## Covalent targets of a clickable rabeprazole probe at 10 µM in human HEK293 MSR cells

Rabeprazole inhibits gastric acid secretion by covalently modifying the stomach proton pump after acid activation, but the results here show it can also be activated and react with other proteins in non-acidic cells. Living human HEK293 MSR cells were incubated for 90 minutes with 10 µM Rabazi, an azide-tagged rabeprazole analogue. Labelled proteins were captured by strain-promoted click chemistry and compared with cells treated with 10 µM of untagged rabeprazole.

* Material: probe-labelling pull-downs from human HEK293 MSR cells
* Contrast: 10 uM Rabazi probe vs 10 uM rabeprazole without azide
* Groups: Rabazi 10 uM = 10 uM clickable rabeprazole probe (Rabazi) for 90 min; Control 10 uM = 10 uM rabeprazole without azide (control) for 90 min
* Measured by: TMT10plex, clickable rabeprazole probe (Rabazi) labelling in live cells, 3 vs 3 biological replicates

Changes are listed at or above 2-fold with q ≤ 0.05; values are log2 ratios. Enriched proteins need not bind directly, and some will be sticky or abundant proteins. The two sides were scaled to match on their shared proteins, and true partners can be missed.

Of 645 proteins tested, 56 were enriched.

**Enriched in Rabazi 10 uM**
gene_name	accession	protein	log2_ratio	replicates_agreeing
MGRN1	B4DR12	E3 ubiquitin-protein ligase MGRN1	+4.6	3/3
NDUFV2	E7EPT4	NADH dehydrogenase [ubiquinone] flavoprotein 2, mitochondrial	+3.9	3/3
CIAPIN1	Q6FI81	Anamorsin	+3.9	3/3
CHORDC1	Q9UHD1	Cysteine and histidine-rich domain-containing protein 1	+3.8	3/3
ZPR1	O75312	Zinc finger protein ZPR1	+3.7	3/3
SCARB1	B7ZKQ9	SCARB1 protein	+3.5	3/3
MIB1	Q86YT6	E3 ubiquitin-protein ligase MIB1	+3.5	3/3
ZHX2	Q9Y6X8	Zinc fingers and homeoboxes protein 2	+3.5	3/3
DENR	F8VVL1	Density-regulated protein	+3.5	3/3
IRF2BP2	Q7Z5L9	Interferon regulatory factor 2-binding protein 2	+3.4	3/3
PDLIM1	O00151	PDZ and LIM domain protein 1	+3.3	3/3
IRF2BPL	Q9H1B7	Probable E3 ubiquitin-protein ligase IRF2BPL	+3.3	3/3
UBR7	E9PCJ7	Putative E3 ubiquitin-protein ligase UBR7	+3.2	3/3
RNF126	K7EIY6	E3 ubiquitin-protein ligase RNF126	+3.2	3/3
PLPP1	O14494	Phospholipid phosphatase 1	+3.2	3/3
RNF2	Q99496	E3 ubiquitin-protein ligase RING2	+3.2	3/3
EIF5	P55010	Eukaryotic translation initiation factor 5	+3.1	3/3
PDLIM5	Q96HC4	PDZ and LIM domain protein 5	+3.1	3/3
ZYX	Q15942	Zyxin	+3.1	3/3
SLC25A20	C9JPE1	Mitochondrial carnitine/acylcarnitine carrier protein	+3.1	3/3
SV2A	Q7L0J3	Synaptic vesicle glycoprotein 2A	+3.0	2/2
LASP1	Q14847	LIM and SH3 domain protein 1	+3.0	3/3
TMEM222	H0Y861	Chromosome 1 open reading frame 160, isoform CRA_e	+2.9	3/3
IRF2BP1	Q8IU81	Interferon regulatory factor 2-binding protein 1	+2.8	3/3
PARP1	P09874	Poly [ADP-ribose] polymerase 1	+2.7	3/3
MATR3	A0A0R4J2E8	Matrin-3	+2.7	3/3
RNF181	Q9P0P0	E3 ubiquitin-protein ligase RNF181	+2.6	3/3
USP11	G5E9A6	Ubiquitin carboxyl-terminal hydrolase 11	+2.5	3/3
ALDH1A2	H0YMG7	Retinal dehydrogenase 2	+2.5	3/3
C16orf87	Q6PH81	UPF0547 protein C16orf87	+2.5	2/2
FDX2	Q6P4F2	Ferredoxin-2, mitochondrial	+2.4	2/2
PXN	F5GZ78	Paxillin	+2.4	2/2
PCYOX1	Q9UHG3	Prenylcysteine oxidase 1	+2.4	3/3
UHRF1	A0A087WTW0	E3 ubiquitin-protein ligase UHRF1	+2.4	2/2
FDX1	P10109	Adrenodoxin, mitochondrial	+2.3	3/3
PLD3	Q8IV08	5'-3' exonuclease PLD3	+2.3	3/3
TRIM11	Q96F44	E3 ubiquitin-protein ligase TRIM11	+2.3	3/3
RPN2	P04844	Dolichyl-diphosphooligosaccharide--protein glycosyltransferase subunit 2	+2.2	3/3
IGSF1	Q8N6C5	Immunoglobulin superfamily member 1	+2.2	3/3
XIAP	P98170	E3 ubiquitin-protein ligase XIAP	+2.1	2/2
TFRC	P02786	Transferrin receptor protein 1	+2.1	3/3
MCM2	H0Y8E6	DNA helicase	+2.1	3/3
ALDH2	P05091	Aldehyde dehydrogenase, mitochondrial	+2.1	3/3
ZDHHC20	B4DRN8	Palmitoyltransferase	+2.0	2/2
FHL1	Q13642	Four and a half LIM domains protein 1	+2.0	2/2
ARFGAP1	F8VWH9	ADP-ribosylation factor GTPase-activating protein 1	+1.9	3/3
RBM10	P98175	RNA-binding protein 10	+1.8	2/2
SOD1	P00441	Superoxide dismutase [Cu-Zn]	+1.7	3/3
CD63	F8VNT9	CD63 antigen	+1.7	3/3
GLG1	Q92896	Golgi apparatus protein 1	+1.7	3/3
CKAP4	Q07065	Cytoskeleton-associated protein 4	+1.6	3/3
G3V3Y1	G3V3Y1	15-oxoprostaglandin 13-reductase	+1.3	2/2
TTYH3	Q9C0H2	Protein tweety homolog 3	+1.3	3/3
LIMCH1	D6RD46	LIM and calponin homology domains-containing protein 1	+1.2	3/3
PRDX6	P30041	Peroxiredoxin-6	+1.1	3/3
FUCA2	Q9BTY2	Plasma alpha-L-fucosidase	+1.0	3/3

At this highest dose, many proteins with cysteine-rich zinc sites are captured strongly. They include RING E3 ligases (MGRN1, MIB1, RNF2, RNF126, RNF181), the UBR-type E3 ligase UBR7, LIM-domain proteins, ZPR1, CHORDC1, DENR and the iron–sulfur protein anamorsin (CIAPIN1). Several membrane and mitochondrial proteins (SCARB1, PLPP1, SV2A, SLC25A20, NDUFV2) also rise, which may reflect broader reactivity at high probe concentration.